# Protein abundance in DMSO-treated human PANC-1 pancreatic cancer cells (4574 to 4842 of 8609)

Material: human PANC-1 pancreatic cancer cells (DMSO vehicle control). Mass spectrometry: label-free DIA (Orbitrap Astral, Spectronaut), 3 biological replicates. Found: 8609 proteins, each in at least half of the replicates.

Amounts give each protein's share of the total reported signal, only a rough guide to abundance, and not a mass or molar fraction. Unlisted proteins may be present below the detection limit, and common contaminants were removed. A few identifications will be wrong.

- HDAC7 (Histone deacetylase 7): 21 ppm
- TRIM65 (E3 ubiquitin-protein ligase TRIM65): 21 ppm
- CTCF (Transcriptional repressor CTCF): 21 ppm
- GOLGA4 (Golgin subfamily A member 4): 21 ppm
- MED25 (Mediator of RNA polymerase II transcription subunit 25): 20 ppm
- AKAP17A (A-kinase anchor protein 17A): 20 ppm
- ANKRD28 (Serine/threonine-protein phosphatase 6 regulatory ankyrin repeat subunit A): 20 ppm
- ARAP1 (Arf-GAP with Rho-GAP domain, ANK repeat and PH domain-containing protein 1): 20 ppm
- VPS36 (Vacuolar protein-sorting-associated protein 36): 20 ppm
- GTF2H1 (General transcription factor IIH subunit 1): 20 ppm
- FOXJ3 (Forkhead box protein J3): 20 ppm
- AARSD1 (Alanyl-tRNA editing protein Aarsd1): 20 ppm
- ZBED1 (E3 SUMO-protein ligase ZBED1): 20 ppm
- PHACTR4 (Phosphatase and actin regulator 4): 20 ppm
- HAUS8 (HAUS augmin-like complex subunit 8): 20 ppm
- HIP1R (Huntingtin-interacting protein 1-related protein): 20 ppm
- MTRR (Methionine synthase reductase): 20 ppm
- MCRIP2 (MAPK regulated corepressor interacting protein 2): 20 ppm
- PHC3 (Polyhomeotic-like protein 3): 20 ppm
- WASF1 (Actin-binding protein WASF1): 20 ppm
- STAT2 (Signal transducer and activator of transcription 2): 20 ppm
- DDX51 (ATP-dependent RNA helicase DDX51): 20 ppm
- MMADHC (Cobalamin trafficking protein CblD): 20 ppm
- MAP4K4 (Mitogen-activated protein kinase kinase kinase kinase 4): 20 ppm
- JCAD (Junctional cadherin 5-associated protein): 20 ppm
- D2HGDH (D-2-hydroxyglutarate dehydrogenase, mitochondrial): 20 ppm
- CTDNEP1 (CTD nuclear envelope phosphatase 1): 20 ppm
- NUSAP1 (Nucleolar and spindle-associated protein 1): 20 ppm
- GRAMD4 (GRAM domain-containing protein 4): 20 ppm
- TSNAX (Translin-associated protein X): 20 ppm
- ACACB (Acetyl-CoA carboxylase 2): 20 ppm
- CENPN (Centromere protein N): 20 ppm
- SERPINB7 (Serpin B7): 20 ppm
- DCBLD1 (Discoidin, CUB and LCCL domain-containing protein 1): 20 ppm
- RAB43 (Ras-related protein Rab-43): 20 ppm
- NHSL1 (NHS-like protein 1): 20 ppm
- SFXN4 (Sideroflexin-4): 20 ppm
- STAMBPL1 (AMSH-like protease): 20 ppm
- VPS52 (Vacuolar protein sorting-associated protein 52 homolog): 20 ppm
- RBM45 (RNA-binding protein 45): 20 ppm
- USP22 (Ubiquitin carboxyl-terminal hydrolase 22): 20 ppm
- MITF (Microphthalmia-associated transcription factor): 20 ppm
- BRCA2 (Breast cancer type 2 susceptibility protein): 20 ppm
- ZCCHC17 (Zinc finger CCHC domain-containing protein 17): 20 ppm
- SLC30A6 (Zinc transporter 6): 20 ppm
- NR3C1 (Glucocorticoid receptor): 20 ppm
- MAX (Protein max): 20 ppm
- QDPR (Dihydropteridine reductase): 20 ppm
- MEAF6 (Chromatin modification-related protein MEAF6): 20 ppm
- GTSE1 (G2 and S phase-expressed protein 1): 20 ppm
- RPS6KA2 (Ribosomal protein S6 kinase alpha-2): 20 ppm
- PNPLA6 (Patatin-like phospholipase domain-containing protein 6): 20 ppm
- SIRT3 (NAD-dependent protein deacetylase sirtuin-3, mitochondrial): 20 ppm
- GULP1 (PTB domain-containing engulfment adapter protein 1): 20 ppm
- SLC5A6 (Sodium-dependent multivitamin transporter): 20 ppm
- RPRD1A (Regulation of nuclear pre-mRNA domain-containing protein 1A): 20 ppm
- ISCU (Iron-sulfur cluster assembly enzyme ISCU): 20 ppm
- RALBP1 (RalA-binding protein 1): 20 ppm
- XPO6 (Exportin-6): 20 ppm
- FIBP (Acidic fibroblast growth factor intracellular-binding protein): 20 ppm
- ELP5 (Elongator complex protein 5): 20 ppm
- ALKBH4 (Alpha-ketoglutarate-dependent dioxygenase alkB homolog 4): 20 ppm
- SPAST (Spastin): 20 ppm
- VAMP5 (Vesicle-associated membrane protein 5): 20 ppm
- BORCS5 (BLOC-1-related complex subunit 5): 20 ppm
- MGAT2 (Alpha-1,6-mannosyl-glycoprotein 2-beta-N-acetylglucosaminyltransferase): 20 ppm
- PEX3 (Peroxisomal biogenesis factor 3): 20 ppm
- PDZD11 (PDZ domain-containing protein 11): 20 ppm
- SLC38A1 (Sodium-coupled neutral amino acid symporter 1): 20 ppm
- MIOS (GATOR2 complex protein MIOS): 20 ppm
- KANK1 (KN motif and ankyrin repeat domain-containing protein 1): 20 ppm
- NDUFA3 (NADH dehydrogenase [ubiquinone] 1 alpha subcomplex subunit 3): 20 ppm
- YIPF5 (Protein YIPF5): 20 ppm
- BLOC1S1 (Biogenesis of lysosome-related organelles complex 1 subunit 1): 20 ppm
- GYS1 (Glycogen [starch] synthase, muscle): 20 ppm
- MICALL2 (MICAL-like protein 2): 20 ppm
- HUS1 (Checkpoint protein HUS1): 20 ppm
- TBC1D10B (TBC1 domain family member 10B): 20 ppm
- NUMBL (Numb-like protein): 20 ppm
- LTN1 (E3 ubiquitin-protein ligase listerin): 20 ppm
- ACAD11 (Acyl-CoA dehydrogenase family member 11): 20 ppm
- POMGNT1 (Protein O-linked-mannose beta-1,2-N-acetylglucosaminyltransferase 1): 20 ppm
- KHDC4 (KH homology domain-containing protein 4): 20 ppm
- EIF4ENIF1 (Eukaryotic translation initiation factor 4E transporter): 20 ppm
- CTU2 (Cytoplasmic tRNA 2-thiolation protein 2): 20 ppm
- OFD1 (Centriole and centriolar satellite protein OFD1): 20 ppm
- PIP5K1A (Phosphatidylinositol 4-phosphate 5-kinase type-1 alpha): 20 ppm
- RIMOC1 (RAB7A-interacting MON1-CCZ1 complex subunit 1): 20 ppm
- CHMP1B (Charged multivesicular body protein 1b): 20 ppm
- MB21D2 (Nucleotidyltransferase MB21D2): 20 ppm
- INTS8 (Integrator complex subunit 8): 20 ppm
- NADK2 (NAD kinase 2, mitochondrial): 20 ppm
- DGKZ (Diacylglycerol kinase zeta): 20 ppm
- SLC35E1 (Solute carrier family 35 member E1): 20 ppm
- LRIF1 (Ligand-dependent nuclear receptor-interacting factor 1): 20 ppm
- ALDH3B1 (Aldehyde dehydrogenase family 3 member B1): 20 ppm
- MFN1 (Mitofusin-1): 20 ppm
- MED14 (Mediator of RNA polymerase II transcription subunit 14): 20 ppm
- GTF2E2 (Transcription initiation factor IIE subunit beta): 20 ppm
- XIRP1 (Xin actin-binding repeat-containing protein 1): 20 ppm
- MED6 (Mediator of RNA polymerase II transcription subunit 6): 20 ppm
- XIAP (E3 ubiquitin-protein ligase XIAP): 20 ppm
- ERCC1 (DNA excision repair protein ERCC-1): 20 ppm
- SLC27A4 (Long-chain fatty acid transport protein 4): 20 ppm
- RBM24 (RNA-binding protein 24): 20 ppm
- ANKRD40 (Ankyrin repeat domain-containing protein 40): 20 ppm
- COMMD6 (COMM domain-containing protein 6): 20 ppm
- PCID2 (PCI domain-containing protein 2): 20 ppm
- MMAB (Corrinoid adenosyltransferase MMAB): 20 ppm
- HROB (Homologous recombination OB-fold protein): 20 ppm
- RPUSD3 (Mitochondrial mRNA pseudouridine synthase RPUSD3): 20 ppm
- CLEC16A (Protein CLEC16A): 20 ppm
- WAC (WW domain-containing adapter protein with coiled-coil): 20 ppm
- GPC1 (Glypican-1): 20 ppm
- DNAJC16 (DnaJ homolog subfamily C member 16): 20 ppm
- PARP10 (Protein mono-ADP-ribosyltransferase PARP10): 20 ppm
- REL (Proto-oncogene c-Rel): 20 ppm
- OGFOD3 (2-oxoglutarate and iron-dependent oxygenase domain-containing protein 3): 20 ppm
- UBIAD1 (UbiA prenyltransferase domain-containing protein 1): 20 ppm
- REPIN1 (DNA-binding protein REPIN1): 20 ppm
- CDK4 (Cyclin-dependent kinase 4): 20 ppm
- MRPS14 (Small ribosomal subunit protein uS14m): 20 ppm
- CFDP1 (Craniofacial development protein 1): 20 ppm
- BLOC1S5 (Biogenesis of lysosome-related organelles complex 1 subunit 5): 20 ppm
- SP100 (Nuclear autoantigen Sp-100): 20 ppm
- GATM (Glycine amidinotransferase, mitochondrial): 20 ppm
- RIDA (2-iminobutanoate/2-iminopropanoate deaminase): 20 ppm
- MPHOSPH8 (M-phase phosphoprotein 8): 20 ppm
- PMS1 (PMS1 protein homolog 1): 20 ppm
- PLCE1 (1-phosphatidylinositol 4,5-bisphosphate phosphodiesterase epsilon-1): 19 ppm
- TAF12 (Transcription initiation factor TFIID subunit 12): 19 ppm
- TMLHE (Trimethyllysine dioxygenase, mitochondrial): 19 ppm
- COA7 (Cytochrome c oxidase assembly factor 7): 19 ppm
- TEFM (Transcription elongation factor, mitochondrial): 19 ppm
- WDR13 (WD repeat-containing protein 13): 19 ppm
- VPS33B (Vacuolar protein sorting-associated protein 33B): 19 ppm
- ADAMTS15 (A disintegrin and metalloproteinase with thrombospondin motifs 15): 19 ppm
- CD68 (Macrosialin): 19 ppm
- RRP36 (Ribosomal RNA processing protein 36 homolog): 19 ppm
- KAT7 (Histone acetyltransferase KAT7): 19 ppm
- MSI2 (RNA-binding protein Musashi homolog 2): 19 ppm
- GTPBP1 (GTP-binding protein 1): 19 ppm
- CCDC137 (Coiled-coil domain-containing protein 137): 19 ppm
- ANK2 (Ankyrin-2): 19 ppm
- PEX6 (Peroxisomal ATPase PEX6): 19 ppm
- NDUFAF1 (Complex I intermediate-associated protein 30, mitochondrial): 19 ppm
- GPAA1 (GPI-anchor transamidase component GPAA1): 19 ppm
- ACOT8 (Acyl-coenzyme A thioesterase 8): 19 ppm
- DDX31 (ATP-dependent DNA helicase DDX31): 19 ppm
- DTWD1 (tRNA-uridine aminocarboxypropyltransferase 1): 19 ppm
- AGRN (Agrin): 19 ppm
- GALT (Galactose-1-phosphate uridylyltransferase): 19 ppm
- TCF12 (Transcription factor 12): 19 ppm
- NSMCE2 (E3 SUMO-protein ligase NSE2): 19 ppm
- ZZEF1 (Zinc finger ZZ-type and EF-hand domain-containing protein 1): 19 ppm
- WLS (Protein wntless homolog): 19 ppm
- ERMP1 (Endoplasmic reticulum metallopeptidase 1): 19 ppm
- NEDD1 (Protein NEDD1): 19 ppm
- MYD88 (Myeloid differentiation primary response protein MyD88): 19 ppm
- USP13 (Ubiquitin carboxyl-terminal hydrolase 13): 19 ppm
- RSL24D1 (Probable ribosome biogenesis protein RLP24): 19 ppm
- CTTNBP2NL (CTTNBP2 N-terminal-like protein): 19 ppm
- AGPAT1 (1-acyl-sn-glycerol-3-phosphate acyltransferase alpha): 19 ppm
- QSOX1 (Sulfhydryl oxidase 1): 19 ppm
- PPIL2 (RING-type E3 ubiquitin-protein ligase PPIL2): 19 ppm
- CTH (Cystathionine gamma-lyase): 19 ppm
- ARHGAP12 (Rho GTPase-activating protein 12): 19 ppm
- GHITM (Growth hormone-inducible transmembrane protein): 19 ppm
- ACOX3 (Peroxisomal acyl-coenzyme A oxidase 3): 19 ppm
- PRKCI (Protein kinase C iota type): 19 ppm
- PRKD2 (Serine/threonine-protein kinase D2): 19 ppm
- SNAPC4 (snRNA-activating protein complex subunit 4): 19 ppm
- MED23 (Mediator of RNA polymerase II transcription subunit 23): 19 ppm
- LRCH4 (Leucine-rich repeat and calponin homology domain-containing protein 4): 19 ppm
- REFSEQ: 19 ppm
- PHF10 (PHD finger protein 10): 19 ppm
- VWA8 (von Willebrand factor A domain-containing protein 8): 19 ppm
- RAPH1 (Ras-associated and pleckstrin homology domains-containing protein 1): 19 ppm
- MRPS11 (Small ribosomal subunit protein uS11m): 19 ppm
- PDXP (Chronophin): 19 ppm
- C15orf40 (UPF0235 protein C15orf40): 19 ppm
- PIEZO1 (Piezo-type mechanosensitive ion channel component 1): 19 ppm, detected in 2 of 3
- COL12A1 (Collagen alpha-1(XII) chain): 19 ppm
- ACSS2 (Acetyl-coenzyme A synthetase, cytoplasmic): 19 ppm
- TMX4 (Thioredoxin-related transmembrane protein 4): 19 ppm
- WDR5 (WD repeat-containing protein 5): 19 ppm
- CETN3 (Centrin-3): 19 ppm
- RAP2B (Ras-related protein Rap-2b): 19 ppm
- TMEM9B (Transmembrane protein 9B): 19 ppm
- PRPF39 (Pre-mRNA-processing factor 39): 19 ppm
- C1orf198 (Uncharacterized protein C1orf198): 19 ppm
- NUP35 (Nucleoporin NUP35): 19 ppm
- SURF1 (Surfeit locus protein 1): 19 ppm
- TRPV2 (Transient receptor potential cation channel subfamily V member 2): 19 ppm
- ALG3 (Dol-P-Man:Man(5)GlcNAc(2)-PP-Dol alpha-1,3-mannosyltransferase): 19 ppm
- TMF1 (TATA element modulatory factor): 19 ppm
- SUDS3 (Sin3 histone deacetylase corepressor complex component SDS3): 19 ppm
- KMT2D (Histone-lysine N-methyltransferase 2D): 19 ppm
- ASB9 (Ankyrin repeat and SOCS box protein 9): 19 ppm
- CGGBP1 (CGG triplet repeat-binding protein 1): 19 ppm
- PIK3R1 (Phosphatidylinositol 3-kinase regulatory subunit alpha): 19 ppm
- CD276 (CD276 antigen): 19 ppm
- FAM133B (Protein FAM133B): 19 ppm
- PLBD1 (Phospholipase B-like 1): 19 ppm
- CSTF2T (Cleavage stimulation factor subunit 2 tau variant): 19 ppm
- ADIRF (Adipogenesis regulatory factor): 19 ppm
- KLHL7 (Kelch-like protein 7): 19 ppm
- FBXL4 (F-box/LRR-repeat protein 4): 19 ppm
- STXBP5 (Syntaxin-binding protein 5): 19 ppm
- ZNHIT3 (Zinc finger HIT domain-containing protein 3): 19 ppm
- DTNBP1 (Dysbindin): 19 ppm
- FCHSD1 (F-BAR and double SH3 domains protein 1): 19 ppm
- COQ10B (Coenzyme Q-binding protein COQ10 homolog B, mitochondrial): 19 ppm
- KCNMA1 (Calcium-activated potassium channel subunit alpha-1): 19 ppm
- LMBRD1 (Lysosomal cobalamin transport escort protein LMBD1): 19 ppm
- RIN1 (Ras and Rab interactor 1): 19 ppm
- ATPAF2 (ATP synthase mitochondrial F1 complex assembly factor 2): 19 ppm
- STX10 (Syntaxin-10): 19 ppm
- MMGT1 (ER membrane protein complex subunit 5): 19 ppm
- TUBGCP6 (Gamma-tubulin complex component 6): 19 ppm
- CST3 (Cystatin-C): 19 ppm
- CEBPZOS (Protein CEBPZOS): 19 ppm
- CDK11A (Cyclin-dependent kinase 11A): 19 ppm
- TOR3A (Torsin-3A): 19 ppm
- FSAF1 (40S small subunit processome assembly factor 1): 19 ppm
- FNDC3A (Fibronectin type-III domain-containing protein 3A): 19 ppm
- LPCAT3 (Lysophospholipid acyltransferase 5): 19 ppm
- TMSB15A/TMSB15B/TMSB15C (Thymosin beta-15A): 19 ppm
- PARP14 (Protein mono-ADP-ribosyltransferase PARP14): 19 ppm
- STAG1 (Cohesin subunit SA-1): 19 ppm
- PITPNC1 (Cytoplasmic phosphatidylinositol transfer protein 1): 19 ppm
- SFT2D2 (Vesicle transport protein SFT2B): 19 ppm
- DTX3L (E3 ubiquitin-protein ligase DTX3L): 19 ppm
- LPIN2 (Phosphatidate phosphatase LPIN2): 19 ppm
- YTHDF1 (YTH domain-containing family protein 1): 19 ppm
- SPECC1L (Cytospin-A): 19 ppm
- SDF2 (Stromal cell-derived factor 2): 19 ppm
- ZDHHC20 (Palmitoyltransferase ZDHHC20): 19 ppm
- NAA30 (N-alpha-acetyltransferase 30): 19 ppm
- PACSIN3 (Protein kinase C and casein kinase substrate in neurons protein 3): 19 ppm
- ATP6V0A2 (V-type proton ATPase 116 kDa subunit a 2): 19 ppm
- IREB2 (Iron-responsive element-binding protein 2): 19 ppm
- RANBP10 (Ran-binding protein 10): 19 ppm
- MB (Myoglobin): 19 ppm
- ACTR6 (Actin-related protein 6): 19 ppm
- VARS2 (Valine--tRNA ligase, mitochondrial): 19 ppm
- KLHL5 (Kelch-like protein 5): 19 ppm
- ITCH (E3 ubiquitin-protein ligase Itchy homolog): 19 ppm
- RING1 (E3 ubiquitin-protein ligase RING1): 19 ppm
- PANK2 (Pantothenate kinase 2, mitochondrial): 18 ppm
- LAMA3 (Laminin subunit alpha-3): 18 ppm
- CPPED1 (Serine/threonine-protein phosphatase CPPED1): 18 ppm
- ITSN1 (Intersectin-1): 18 ppm
- WRAP53 (Telomerase Cajal body protein 1): 18 ppm
- RMND5A (E3 ubiquitin-protein transferase RMND5A): 18 ppm
- COQ6 (Ubiquinone biosynthesis monooxygenase COQ6, mitochondrial): 18 ppm
- TASOR (Protein TASOR): 18 ppm
- SFXN3 (Sideroflexin-3): 18 ppm
- EEF1AKMT2 (EEF1A lysine methyltransferase 2): 18 ppm
- CCNC (Cyclin-C): 18 ppm
- AP1S1 (AP-1 complex subunit sigma-1A): 18 ppm
- KIF20A (Kinesin-like protein KIF20A): 18 ppm
- ETHE1 (Persulfide dioxygenase ETHE1, mitochondrial): 18 ppm
- MAGI3 (Membrane-associated guanylate kinase, WW and PDZ domain-containing protein 3): 18 ppm
- RAVER2 (Ribonucleoprotein PTB-binding 2): 18 ppm
- TRMU (Mitochondrial tRNA-specific 2-thiouridylase 1): 18 ppm
- CHN1 (N-chimaerin): 18 ppm
- SATB2 (DNA-binding protein SATB2): 18 ppm
- ZNF277 (Zinc finger protein 277): 18 ppm